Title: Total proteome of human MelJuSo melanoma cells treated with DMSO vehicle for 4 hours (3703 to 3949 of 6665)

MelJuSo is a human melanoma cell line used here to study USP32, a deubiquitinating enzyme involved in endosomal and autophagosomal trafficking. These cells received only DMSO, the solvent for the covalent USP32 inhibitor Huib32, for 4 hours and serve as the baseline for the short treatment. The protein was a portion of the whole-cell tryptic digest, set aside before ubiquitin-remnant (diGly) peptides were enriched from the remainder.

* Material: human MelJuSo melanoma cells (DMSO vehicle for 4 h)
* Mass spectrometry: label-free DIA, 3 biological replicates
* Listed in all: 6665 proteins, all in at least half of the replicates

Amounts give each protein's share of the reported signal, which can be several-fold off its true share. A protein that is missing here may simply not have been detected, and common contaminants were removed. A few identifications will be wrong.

3703. ZEB2  26 ppm
3704. PANX1  26 ppm
3705. FNDC3A  26 ppm
3706. AURKA  26 ppm
3707. CXorf38  26 ppm
3708. MINK1/TNIK  26 ppm
3709. PIGT  26 ppm
3710. MED19  26 ppm
3711. XPO4  26 ppm
3712. DIP2A/DIP2B  26 ppm
3713. PEX19  26 ppm
3714. ELMO2  26 ppm
3715. PHF19  26 ppm
3716. EHBP1  26 ppm
3717. MAIP1  26 ppm
3718. GCDH  26 ppm
3719. AGO2  26 ppm
3720. ATG7  26 ppm
3721. IGSF8  26 ppm
3722. CARS2  26 ppm
3723. NCAPH2  26 ppm
3724. ECSIT  26 ppm
3725. ANAPC2  26 ppm
3726. HSPA7  26 ppm
3727. CCDC144A  26 ppm
3728. TAF6L  26 ppm
3729. BCL7C  26 ppm
3730. UBE2G1  26 ppm
3731. GINS1  26 ppm
3732. QPRT  25 ppm
3733. TAX1BP1  25 ppm
3734. RAB12  25 ppm
3735. MED23  25 ppm
3736. DNER  25 ppm
3737. NT5DC3  25 ppm
3738. OSBPL11  25 ppm
3739. GPRC5A  25 ppm
3740. CHMP3  25 ppm
3741. ARMC8  25 ppm
3742. CDC23  25 ppm
3743. USP3  25 ppm
3744. EMC2  25 ppm
3745. SIN3A  25 ppm
3746. RNF14  25 ppm
3747. RNF7  25 ppm
3748. SFXN4  25 ppm
3749. PON2  25 ppm
3750. BDH2  25 ppm
3751. TMEM11  25 ppm
3752. DPH2  25 ppm
3753. NDUFB5  25 ppm
3754. TMOD2  25 ppm
3755. CPT2  25 ppm
3756. CDCA5  25 ppm
3757. RIPK1  25 ppm
3758. C15orf40  25 ppm
3759. PITPNA  25 ppm
3760. RBMS1  25 ppm
3761. ZCRB1  25 ppm
3762. AKAP8L  25 ppm
3763. SCRN3  25 ppm
3764. GCC2  25 ppm
3765. ANKMY2  25 ppm
3766. MAD1L1  25 ppm
3767. EZH2  25 ppm
3768. AMD1  25 ppm
3769. ZDHHC20  25 ppm
3770. GOLM1  25 ppm
3771. SLC29A1  25 ppm
3772. DIAPH3  25 ppm
3773. NFIC  25 ppm
3774. PEX14  25 ppm
3775. SAP25  25 ppm
3776. GOLT1B  25 ppm
3777. VPS18  25 ppm
3778. EPB41  25 ppm
3779. BRAP  25 ppm
3780. LRRC58  25 ppm
3781. KLHL7  25 ppm
3782. STRN3  25 ppm
3783. PLA2G15  25 ppm
3784. CHID1  25 ppm
3785. RMND1  25 ppm
3786. RABEP1  25 ppm
3787. KIF22  25 ppm
3788. RPAP1  25 ppm
3789. TMEM41A  25 ppm
3790. GGA1  25 ppm
3791. STIM1  25 ppm
3792. CDC45  25 ppm
3793. VANGL1  25 ppm
3794. MBD2  25 ppm
3795. ARHGEF10  25 ppm
3796. AKT2  25 ppm
3797. PLEKHF1  25 ppm
3798. ANKHD1  25 ppm
3799. MTIF2  25 ppm
3800. FRMD8  25 ppm
3801. MRPL27  25 ppm
3802. AGPAT1  25 ppm
3803. GTPBP10  25 ppm
3804. TP53BP2  25 ppm
3805. RAP1B  25 ppm
3806. SUGP1  25 ppm
3807. CNOT6L/CNOT6  25 ppm
3808. ACOT1  25 ppm
3809. CWC27  24 ppm
3810. ELAVL2  24 ppm
3811. MPHOSPH8  24 ppm
3812. EXOC2  24 ppm
3813. HTRA2  24 ppm
3814. FAM177A1  24 ppm
3815. ING1  24 ppm
3816. NDUFS4  24 ppm
3817. TYK2  24 ppm
3818. WASL  24 ppm
3819. PI4KA  24 ppm
3820. PAAT  24 ppm
3821. PRORP  24 ppm
3822. COL12A1  24 ppm
3823. AFAP1/AFAP1L1  24 ppm
3824. ELP5  24 ppm
3825. DHRS7  24 ppm
3826. DPP7  24 ppm
3827. PHIP  24 ppm
3828. DDR2  24 ppm
3829. AMDHD2  24 ppm
3830. FOSL1  24 ppm
3831. ESS2  24 ppm
3832. SMC5  24 ppm
3833. IGFBP7  24 ppm
3834. MGAT1  24 ppm
3835. KCTD9  24 ppm
3836. RBMX2  24 ppm
3837. DNAJC16  24 ppm
3838. WDR4  24 ppm
3839. STK4  24 ppm
3840. ALDH3A2  24 ppm
3841. TEX30  24 ppm
3842. KHDC4  24 ppm
3843. BLM  24 ppm
3844. OTUD6B  24 ppm
3845. OGDHL  24 ppm
3846. RWDD4  24 ppm
3847. BACC1  24 ppm
3848. COX20  24 ppm
3849. UBE2L6  24 ppm
3850. BCL2L13  24 ppm
3851. NUDT9  24 ppm
3852. NVL  24 ppm
3853. ABI1  24 ppm
3854. RBBP6  24 ppm
3855. RUFY1  24 ppm
3856. LONP2  24 ppm
3857. NDUFAF5  24 ppm
3858. ATXN2  24 ppm
3859. HIKESHI  24 ppm
3860. HERC2  24 ppm
3861. CDC34  24 ppm
3862. RNF138  24 ppm
3863. CC2D1A  24 ppm
3864. PLEKHG3  24 ppm
3865. SKP2  24 ppm
3866. RIOX2  24 ppm
3867. CLCC1  24 ppm
3868. GTF2H3  24 ppm
3869. ECI2  24 ppm
3870. CENPQ  24 ppm
3871. TOR1A  24 ppm
3872. XPNPEP3  24 ppm
3873. SMG8  24 ppm
3874. MTERF3  24 ppm
3875. PDCL  23 ppm
3876. VPS13C  23 ppm
3877. IGFBP2  23 ppm
3878. ANKZF1  23 ppm
3879. PCK2  23 ppm
3880. AFG2B  23 ppm
3881. FAM120B  23 ppm
3882. GOLIM4  23 ppm
3883. SRFBP1  23 ppm
3884. CLN5  23 ppm
3885. MAPT  23 ppm
3886. PML  23 ppm
3887. ATRX  23 ppm
3888. APOOL  23 ppm
3889. CFDP1  23 ppm
3890. LAMA4  23 ppm
3891. SNF8  23 ppm
3892. LMAN2L  23 ppm
3893. HEBP2  23 ppm
3894. MAPK8  23 ppm
3895. MOCS3  23 ppm
3896. POLRMT  23 ppm
3897. PPM1A  23 ppm
3898. MED29  23 ppm
3899. WNK2  23 ppm
3900. SIGMAR1  23 ppm
3901. PRKAR1B  23 ppm
3902. ZC3H18  23 ppm
3903. AP4B1  23 ppm
3904. RFX1  23 ppm
3905. CD99L2  23 ppm
3906. MTRR  23 ppm
3907. TMEM9  23 ppm
3908. MIA3  23 ppm
3909. DOCK5  23 ppm
3910. ARFIP2  23 ppm
3911. NDC80  23 ppm
3912. ABCC4  23 ppm
3913. XPOT  23 ppm
3914. SLC26A2  23 ppm
3915. MDC1  23 ppm
3916. CCDC43  23 ppm
3917. PPP1R8  23 ppm
3918. CKS2  23 ppm
3919. SUZ12  23 ppm
3920. SGPL1  23 ppm
3921. SPNS1  23 ppm
3922. DLG1  23 ppm
3923. SLC25A19  23 ppm
3924. GPHN  23 ppm
3925. NMRAL1  23 ppm
3926. MON1B  23 ppm
3927. MMUT  23 ppm
3928. DUS2  23 ppm
3929. ITSN2  23 ppm
3930. TBC1D9B  23 ppm
3931. NAA30  23 ppm
3932. TXNL4B  23 ppm
3933. LAMB2  23 ppm
3934. IKBKG  23 ppm
3935. ZFAND1  23 ppm
3936. BCL2L1  23 ppm
3937. FBXO22  23 ppm
3938. ERGIC3  23 ppm
3939. EHBP1L1  23 ppm
3940. SAMD4B  23 ppm
3941. B4GAT1  23 ppm
3942. INO80C  23 ppm
3943. TOR2A  23 ppm
3944. TAB1  23 ppm
3945. ZC3H11B/ZC3H11A  23 ppm
3946. COX7A2L  23 ppm
3947. COMMD2  23 ppm
3948. EEFSEC  23 ppm
3949. AACS  23 ppm